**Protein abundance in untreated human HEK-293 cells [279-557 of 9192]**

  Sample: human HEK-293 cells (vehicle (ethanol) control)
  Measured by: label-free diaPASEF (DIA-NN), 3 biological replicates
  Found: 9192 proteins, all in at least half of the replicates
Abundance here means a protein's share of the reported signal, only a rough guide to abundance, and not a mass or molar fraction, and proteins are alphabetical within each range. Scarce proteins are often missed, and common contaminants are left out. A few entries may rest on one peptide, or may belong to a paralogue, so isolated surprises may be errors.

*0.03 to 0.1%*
AHNAK; AIFM1; AK2; AK4; AKR1A1; AKR1E2; ALDH18A1; ALDH9A1; ANXA6; AP2S1; API5; APRT; ASNS; ATP1B3; ATP5F1C; ATP5MG; ATP5MK; ATP5PD; BAX; BLMH; BTF3L4; BUB3.
CA2; CACYBP; CAD; CALM1/CALM2/CALM3; CAP1; CAPZA1; CCT4; CDC42; CIMIP1; CIRBP; CLIC1; CNBP; CNPY2; COX4I1; COX5A; COX6B1; CPNE3; CSDE1; CTSD; CTTN; CUTA; CYB5B.
CYB5R3; DARS1; DDB1; DDT; DDX21; DDX6; DEK; DHFR; DHX15; DIS3; DLD; DNAJA1; DNAJC7; DNM1L; DUT; DYNC1H1; DYNLL1; EEF1B2; EFTUD2; EIF2S1; EIF2S3; EIF3A.
EIF3C; EIF3E; EIF3F; EIF3G; EIF3I; EIF3M; EIF4A3; EIF4B; EIF4G1; EIF4H; ELAVL1; ELOC; ESD; ETF1; ETFA; ETFB; FABP5; FARSA; FEN1; FHL1; FKBP10; FKBP4.
FLNB; FUBP3; GANAB; GLO1; H1-10; H2AZ1/H2AZ2; HADHB; HARS1; HDLBP; HMGA1; HNRNPA0; HNRNPDL; HNRNPH3; HSPA4; HSPA6; HSPH1; IDH3A; IMMT; IPO5; IPO9; KCTD12; KHDRBS1.
KPNA2; KRT8; LAMP2; LARS1; LMNA; LMNB1; LMNB2; LRPPRC; LRRC59; LSM4; LTA4H; LUC7L2; MAPK1; MAPRE1; MARCKS; MARS1; MCM2; MCM6; MCM7; MDH1; MYBBP1A; MYL6.
NAA10; NANS; NARS1; NASP; NDUFA9; NDUFV2; NME1; NOP2; NOP58; NPEPPS; NUDC; NUDT5; NUP155; NUP93; OAT; OLA1; P4HB; PAFAH1B3; PDCD5; PFKL; PFKP; PGRMC1.
PIN4; PMPCA; PNP; PPIB; PPM1G; PPP1CA; PPP2CA; PRDX2; PRDX4; PRDX5; PRMT5; PSAT1; PSMA1; PSMA3; PSMA4; PSMA5; PSMA6; PSMA7; PSMB1; PSMB4; PSMB5; PSMD3.
PSMD6; PSME3; PYCR2; RAB7A; RAC1; RACK1; RAD23B; RARS1; RBM39; RBM4; RFC5; RPA3; RPL17; RPL18; RPL27; RPL27A; RPL29; RPL32; RPL34; RPL36AL; RPL7; RPL9.
RPLP1; RPLP2; RPN1; RPN2; RPS17; RPS21; RPS24; RPS27L; RPS29; RPS6; RPS8; RTN3; RTRAF; RUVBL2; SARNP; SCAF8; SEC61G; SEPTIN2; SERBP1; SF3B1; SF3B2; SF3B3.
SFXN1; SLC1A5; SLC25A11; SLC25A5; SLC25A6; SMARCA5; SMU1; SND1; SNRNP200; SNRPA1; SNRPD1; SNRPF; SOD1; SOD2; SRI; SRM; SRP14; SRSF10; SRSF3; SRSF7; SSB; SSBP1.
ST13; STOML2; STRAP; SUMO1; SUPT16H; SYNCRIP; TAF15; TBCA; TCOF1; TFAM; TIMM13; TMED10; TMED9; TPD52L2; TPM3; TPM4; TRIP13; TUBA4B; TYMS; U2AF1; UBA2; UBE2L3.
UBE2M; UBE2N; UBQLN1; UBTF; UQCRFS1; VAT1; VCL; VPS29; VRK1; XPO1; YARS1; YWHAB; YWHAG; YWHAH; YWHAQ.